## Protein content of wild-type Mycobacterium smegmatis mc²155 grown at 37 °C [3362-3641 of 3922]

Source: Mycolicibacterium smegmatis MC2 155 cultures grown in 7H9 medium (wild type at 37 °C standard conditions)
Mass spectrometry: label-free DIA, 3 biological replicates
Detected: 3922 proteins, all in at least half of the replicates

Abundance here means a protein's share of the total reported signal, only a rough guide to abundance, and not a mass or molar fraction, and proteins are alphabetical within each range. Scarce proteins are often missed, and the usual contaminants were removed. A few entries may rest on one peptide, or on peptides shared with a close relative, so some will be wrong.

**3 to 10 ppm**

| Gene | Protein name |
| --- | --- |
| A0R054 | MmpS3 protein |
| amiF | Formamidase |
| cydB | Cytochrome D ubiquinol oxidase, subunit II |
| cydD | ABC transporter, CydDC cysteine exporter (CydDC-E) family protein, permease/ATP-binding protein CydD |
| dtd | D-aminoacyl-tRNA deacylase |
| eccC3 | ESX-3 secretion system protein EccC3 |
| eccD3 | ESX-3 secretion system protein EccD3 |
| eltP | Erythritol/L-threitol-binding protein |
| esxG | ESAT-6-like protein EsxG |
| fni | Isopentenyl-diphosphate delta-isomerase |
| ftsQ | Cell division protein FtsQ |
| galT | Galactose-1-phosphate uridylyltransferase |
| hutF | Formiminoglutamate deiminase |
| hypA | Hydrogenase maturation factor HypA |
| irtA | Mycobactin import ATP-binding/permease protein IrtA |
| irtB | Mycobactin import ATP-binding/permease protein IrtB |
| lgt | Prolipoprotein diacylglyceryl transferase |
| lipP | Carboxylesterase, putative |
| lysX | Lysylphosphatidylglycerol biosynthesis bifunctional protein LysX |
| modB | Molybdate ABC transporter, permease protein |
| MSMEG_0015 | Ferric enterobactin transport ATP-binding protein FepC |
| MSMEG_0054 | ISMsm2, transposase |
| MSMEG_0089 | Chromosome condensation protein |
| MSMEG_0104 | Transcriptional regulator, LysR family protein |
| MSMEG_0111 | Putative magnesium transport protein |
| MSMEG_0135 | Virulence factor Mce family protein |
| MSMEG_0138 | Virulence factor Mce family protein |
| MSMEG_0142 | Mammalian cell entry protein |
| MSMEG_0192 | Transcriptional regulator, RpiR family protein |
| MSMEG_0203 | IS1096, tnpR protein |
| MSMEG_0207 | MarR-family protein transcriptional regulator |
| MSMEG_0246 | Sensor-type histidine kinase PrrB |
| MSMEG_0247 | Secreted peptidase |
| MSMEG_0259 | Enoyl-CoA hydratase/isomerase |
| MSMEG_0302 | Peptidase, S9A/B/C families |
| MSMEG_0335 | Enoyl-CoA hydratase/isomerase |
| MSMEG_0352 | Mammalian cell entry protein |
| MSMEG_0452 | Inner membrane permease YgbN |
| MSMEG_0471 | Transcriptional regulator LysR family protein |
| MSMEG_0508 | Glycerol-phosphate porter |
| MSMEG_0511 | Putative sugar isomerase, AgaS family protein |
| MSMEG_0523 | DNA-binding protein |
| MSMEG_0544 | Transcriptional regulator |
| MSMEG_0548 | Chromosome replication initiation inhibitor protein |
| MSMEG_0561 | Putative TetR family protein receptor protein |
| MSMEG_0671 | S-(Hydroxymethyl)glutathione dehydrogenase |
| MSMEG_0679 | DUF7159 domain-containing protein |
| MSMEG_0696 | Alanine-rich protein |
| MSMEG_0713 | Transcriptional regulator, MerR family protein |
| MSMEG_0742 | Probable transcriptional regulatory protein |
| MSMEG_0787 | Bacterial extracellular solute-binding protein, family protein 3 |
| MSMEG_0817 | LysR-family protein transcriptional regulator |
| MSMEG_0846 | NADH-ubiquinone oxidoreductase/multisubunit na+/h+ antiporter, d subunit |
| MSMEG_0982 | Immunogenic protein |
| MSMEG_0999 | Integral membrane protein |
| MSMEG_1007 | Probable membrane transporter protein |
| MSMEG_1026 | Putative acetyltransferase |
| MSMEG_1112 | Aconitate hydratase, putative |
| MSMEG_1123 | Cobalamin synthesis protein |
| MSMEG_1139 | Transcription regulator |
| MSMEG_1178 | Transcriptional regulator |
| MSMEG_1184 | Serine esterase, cutinase family protein |
| MSMEG_1195 | Agglutinin receptor |
| MSMEG_1196 | SNF2 domain protein |
| MSMEG_1236 | Mpr protein |
| MSMEG_1248 | Uncharacterized protein |
| MSMEG_1256 | Uncharacterized protein |
| MSMEG_1269 | Ser/Thr protein phosphatase family protein |
| MSMEG_1288 | DNA helicase |
| MSMEG_1322 | ErfK/YbiS/YcfS/YnhG family protein |
| MSMEG_1378 | 1-phosphofructokinase |
| MSMEG_1388 | Enoyl-CoA hydratase |
| MSMEG_1418 | RNA polymerase ECF-type sigma factor |
| MSMEG_1448 | Integral membrane transporter |
| MSMEG_1452 | Sulfatase-modifying factor 1 |
| MSMEG_1456 | PucR family transcriptional regulator |
| MSMEG_1458 | Tena/thi-4 family protein |
| MSMEG_1493 | Sensor histidine kinase |
| MSMEG_1499 | Oxygenase |
| MSMEG_1550 | PduH protein |
| MSMEG_1561 | LysR-family protein trancsriptional regulator |
| MSMEG_1648 | Putative transcriptional regulator |
| MSMEG_1683 | Cytosine/purine/uracil/thiamine/allantoin permease family protein |
| MSMEG_1692 | ECF-family protein RNA polymerase sigma factor |
| MSMEG_1711 | ATP binding protein of ABC transporter |
| MSMEG_1722 | Uncharacterized protein |
| MSMEG_1743 | Fatty acid desaturase |
| MSMEG_1751 | Norsolorinic acid reductase |
| MSMEG_1766 | Prokaryotic metallothionein |
| MSMEG_1777 | UsfY protein |
| MSMEG_1896 | Beta-ketothiolase |
| MSMEG_1898 | Succinyl-CoA:3-ketoacid-coenzyme A transferase 1 |
| MSMEG_1961 | ESX-1 secretion-associated protein EspA/EspE-like domain-containing protein |
| MSMEG_1992 | L-carnitine dehydratase/bile acid-inducible protein F |
| MSMEG_1993 | MaoC like domain protein |
| MSMEG_2000 | SnoaL-like domain-containing protein |
| MSMEG_2011 | Transcriptional regulator, LacI family protein |
| MSMEG_2030 | Transcriptional regulator, TetR family protein |
| MSMEG_2095 | Serine esterase, cutinase family protein |
| MSMEG_2108 | Metal-dependent hydrolase |
| MSMEG_2133 | DUF190 domain-containing protein |
| MSMEG_2149 | DUF4265 domain-containing protein |
| MSMEG_2179 | Transcriptional regulatory protein |
| MSMEG_2194 | MerR-family protein transcriptional regulator |
| MSMEG_2195 | Transcriptional regulator, TetR family protein |
| MSMEG_2202 | Dimethylaniline monooxygenase |
| MSMEG_2264 | Peptidase M52, hydrogen uptake protein |
| MSMEG_2269 | NHL repeat protein |
| MSMEG_2344 | Dehydrogenase |
| MSMEG_2439 | LppW protein |
| MSMEG_2446 | DUF2237 domain-containing protein |
| MSMEG_2471 | Pyruvate dehydrogenase E1 component |
| MSMEG_2480 | Transcriptional regulator, GntR family protein, putative |
| MSMEG_2507 | IclR-family protein transcriptional regulator |
| MSMEG_2531 | GntR family protein transcriptional regulator |
| MSMEG_2535 | Dehydrogenase/reductase SDR family protein member 10 |
| MSMEG_2583 | Putative transcriptional regulator |
| MSMEG_2600 | Regulatory protein |
| MSMEG_2610 | Cobalt transport protein ATP-binding subunit |
| MSMEG_2726 | Glutamate permease |
| MSMEG_2757 | Glutathione S-transferase domain protein |
| MSMEG_2770 | Probable conserved integral membrane alanine and leucine rich protein |
| MSMEG_2772 | Amino acid permease |
| MSMEG_2794 | Transcriptional regulator, GntR family protein |
| MSMEG_2874 | Uncharacterized protein |
| MSMEG_2879 | Acyl-CoA dehydrogenase |
| MSMEG_2883 | Feruloyl-CoA synthetase |
| MSMEG_2896 | Luciferase-like domain-containing protein |
| MSMEG_2916 | DNA-binding response regulator, PhoP family protein |
| MSMEG_2928 | Uncharacterized protein |
| MSMEG_2955 | SnoaL-like domain-containing protein |
| MSMEG_2986 | Amidohydrolase, AtzE family protein |
| MSMEG_3083 | Nucleoside-diphosphate sugar epimerase |
| MSMEG_3154 | Membrane protein implicated in regulation of membrane protease activity |
| MSMEG_3218 | Trp region conserved hypothetical membrane protein |
| MSMEG_3260 | LysR-family protein transcriptional regulator |
| MSMEG_3300 | Oxidoreductase, Gfo/Idh/MocA family protein |
| MSMEG_3313 | Xylose repressor, putative |
| MSMEG_3318 | Oxidoreductase |
| MSMEG_3328 | Uncharacterized protein |
| MSMEG_3343 | Uncharacterized protein |
| MSMEG_3360 | Transcriptional regulator, putative |
| MSMEG_3425 | TetR-family protein transcriptional regulator |
| MSMEG_3436 | UDP-N-acetylglucosamine kinase |
| MSMEG_3452 | TetR family protein transcriptional regulator |
| MSMEG_3458 | Thioesterase-like superfamily protein |
| MSMEG_3459 | Transmembrane protein |
| MSMEG_3467 | RNA-binding protein |
| MSMEG_3490 | Putative membrane acyltransferase |
| MSMEG_3496 | MmpL4 protein |
| MSMEG_3544 | Luciferase-like domain-containing protein |
| MSMEG_3583 | Monooxygenase |
| MSMEG_3651 | Membrane associated protein |
| MSMEG_3652 | CDP-diacylglycerol-glycerol-3-phosphate |
| MSMEG_3659 | TetR-family protein transcriptional regulator |
| MSMEG_3817 | DUF402 domain-containing protein |
| MSMEG_3819 | Uncharacterized protein |
| MSMEG_3840 | LysR-family protein transcriptional regulator |
| MSMEG_3852 | Aliphatic sulfonate binding protein |
| MSMEG_3862 | FxsA cytoplasmic membrane protein |
| MSMEG_3907 | RecB family protein exonuclease |
| MSMEG_3926 | Cation-transporting ATPase Pma1 |
| MSMEG_3948 | Diacylglycerol O-acyltransferase |
| MSMEG_3961 | Transcriptional regulator |
| MSMEG_3970 | Glutamyl-tRNA(Gln) amidotransferase subunit A |
| MSMEG_3973 | N-methylhydantoinase |
| MSMEG_4006 | Transcriptional regulator, CdaR, putative |
| MSMEG_4023 | Oxidoreductase |
| MSMEG_4047 | Dihydropteroate synthase |
| MSMEG_4066 | Dipeptidyl aminopeptidase |
| MSMEG_4111 | Alpha-methylacyl-CoA racemase |
| MSMEG_4239 | LppM protein |
| MSMEG_4295 | Hydrolase, alpha/beta fold family protein |
| MSMEG_4316 | Methylated-DNA--protein-cysteine methyltransferase |
| MSMEG_4360 | DUF4185 domain-containing protein |
| MSMEG_4379 | Isochorismatase hydrolase |
| MSMEG_4392 | Organophopsphate acid anhydrase |
| MSMEG_4431 | Putative regulatory protein |
| MSMEG_4518 | Alpha-helical coiled-coil protein |
| MSMEG_4540 | Acetyltransferase, gnat family protein |
| MSMEG_4648 | DNA-binding protein |
| MSMEG_4657 | ABC transporter membrane protein |
| MSMEG_4693 | Uncharacterized protein |
| MSMEG_4702 | ABC-type transporter, permease components |
| MSMEG_4728 | Condensation domain protein |
| MSMEG_4740 | Glycosyltransferase family protein 28 |
| MSMEG_4761 | ABC transporter ATP-binding protein |
| MSMEG_4762 | ABC transporter binding protein |
| MSMEG_4767 | Major facilitator superfamily protein permease |
| MSMEG_4773 | Amidohydrolase family protein |
| MSMEG_4776 | Glyoxalase/bleomycin resistance protein/dioxygenase |
| MSMEG_4902 | Metal-dependent hydrolase of the beta-lactamase superfamily protein III |
| MSMEG_4904 | Rhomboid family protein |
| MSMEG_4943 | ATP synthase I |
| MSMEG_4968 | Two-component system sensor kinase |
| MSMEG_5000 | Transcriptional regulator, LysR family protein |
| MSMEG_5003 | O-methyltransferase, family protein 3 |
| MSMEG_5025 | Putative transcriptional regulator |
| MSMEG_5036 | Rhomboid family protein |
| MSMEG_5045 | D-2-hydroxyglutarate dehydrogenase |
| MSMEG_5051 | Major facilitator superfamily protein |
| MSMEG_5074 | Probable transcriptional regulatory protein |
| MSMEG_5207 | Mce associated membrane protein |
| MSMEG_5257 | Channel protein, hemolysin III family protein |
| MSMEG_5262 | DUF4307 domain-containing protein |
| MSMEG_5264 | GPP34 family phosphoprotein |
| MSMEG_5282 | Transcriptional regulator |
| MSMEG_5316 | Glutamine ABC transporter, ATP-binding protein |
| MSMEG_5335 | Formamidase |
| MSMEG_5416 | LpqU protein |
| MSMEG_5429 | LpqT protein |
| MSMEG_5447 | Polyprenol-phosphate-mannose--protein mannosyltransferase |
| MSMEG_5466 | Oxidoreductase |
| MSMEG_5492 | Acetyl-CoA carboxylase carboxyltransferase |
| MSMEG_5495 | Enoyl-CoA hydratase |
| MSMEG_5522 | Transcriptional Regulator, TetR family protein |
| MSMEG_5540 | Uncharacterized protein |
| MSMEG_5569 | Clavaldehyde dehydrogenase |
| MSMEG_5573 | Sugar ABC transporter permease protein |
| MSMEG_5574 | Substrate binding protein |
| MSMEG_5597 | Transcriptional regulator, TetR family protein |
| MSMEG_5609 | Dioxygenase |
| MSMEG_5616 | Glyoxalase/bleomycin resistance protein/dioxygenase |
| MSMEG_5637 | Penicillin-binding protein 4 |
| MSMEG_5640 | Amylo-alpha-1,6-glucosidase |
| MSMEG_5650 | AMP-dependent synthetase and ligase |
| MSMEG_5663 | Sensor-type histidine kinase PrrB |
| MSMEG_5667 | Phytoene dehydrogenase |
| MSMEG_5682 | p-aminobenzoate N-oxygenase AurF |
| MSMEG_5718 | Transcriptional regulator, TetR family protein |
| MSMEG_5747 | Uncharacterized protein |
| MSMEG_5826 | Pyruvate decarboxylase |
| MSMEG_5877 | Uncharacterized protein |
| MSMEG_5881 | Putative carbon monoxide dehydrogenase subunit G |
| MSMEG_5898 | Virulence factor Mce family protein |
| MSMEG_5933 | ArsR family transcriptional regulator |
| MSMEG_5998 | Deazaflavin-dependent nitroreductase family protein |
| MSMEG_6018 | Xylose transport system permease protein XylH |
| MSMEG_6040 | Secreted protein |
| MSMEG_6049 | Secreted protein |
| MSMEG_6108 | Zinc-binding dehydrogenase |
| MSMEG_6145 | Uncharacterized protein |
| MSMEG_6186 | Thioredoxin domain-containing protein |
| MSMEG_6206 | Serine/threonine protein kinase PksC |
| MSMEG_6209 | Uncharacterized protein |
| MSMEG_6216 | Integral membrane protein |
| MSMEG_6217 | Integral membrane protein |
| MSMEG_6244 | TetR-family protein transcriptional regulator |
| MSMEG_6253 | Fur family protein transcriptional regulator |
| MSMEG_6261 | Glutamine amidotransferase, class II |
| MSMEG_6268 | Putative ScnB protein |
| MSMEG_6318 | Putative diol dehydratase reactivation protein |
| MSMEG_6344 | Transcriptional regulator |
| MSMEG_6369 | O-antigen export system, permease protein |
| MSMEG_6395 | DUF732 domain-containing protein |
| MSMEG_6447 | ESX-1 secretion-associated protein |
| MSMEG_6473 | Tetracenomycin polyketide synthesis O-methyltransferase TcmP |
| MSMEG_6499 | DUF427 domain-containing protein |
| MSMEG_6500 | Transmembrane protein |
| MSMEG_6509 | ABC-type drug export system, ATP-binding protein |
| MSMEG_6561 | Nonspecific lipid-transfer protein |
| MSMEG_6572 | Methyltransferase |
| MSMEG_6615 | Dithiol-disulfide isomerase |
| MSMEG_6656 | Integrase SAM-like N-terminal domain-containing protein |
| MSMEG_6693 | Glutamine synthetase III |
| MSMEG_6705 | Regulatory protein |
| MSMEG_6710 | Hydrolase, alpha/beta fold family protein |
| MSMEG_6719 | Epoxide hydrolase |
| MSMEG_6722 | ER-bound oxygenase mpaB/mpaB'/Rubber oxygenase catalytic domain-containing protein |
| MSMEG_6724 | ABC-type cobalt transport system |
| MSMEG_6727 | Amino acid permease-associated region |
| MSMEG_6767 | Mycocerosic acid synthase |
| MSMEG_6768 | Halogenase |
| MSMEG_6789 | Transcriptional regulator, GntR family protein |
| MSMEG_6813 | Amidohydrolase 2 |
| recO | DNA repair protein RecO |
| recX | Regulatory protein RecX |
| rip2 | Putative zinc metalloprotease Rip2 |
| rseA | Anti-sigma-E factor RseA |
| siwR | Stress-involved WYL domain-containing regulator |